== PA1872 (Peptidase) in Pseudomonas aeruginosa ==

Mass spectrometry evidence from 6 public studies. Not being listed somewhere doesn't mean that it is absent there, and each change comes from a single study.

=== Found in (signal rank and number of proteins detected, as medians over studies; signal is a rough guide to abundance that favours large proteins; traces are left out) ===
• cultured cells (Pseudomonas aeruginosa with Pseudomonas phage WCHPA-P1) — no. 1500 of 3400 (1 study)
• cultured cells (Pseudomonas aeruginosa with Pseudomonas phage phiKZ) — no. 1700 of 3300 (1 study)
• cultured cells — no. 2100 of 3600 (4 studies, 1200 to 2700)

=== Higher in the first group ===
• Pseudomonas aeruginosa clinical isolate LESB58 grown in cation-adjusted Mueller-Hinton broth; carbenicillin (4 h) vs untreated 4 h control: 2.4-fold (n=4)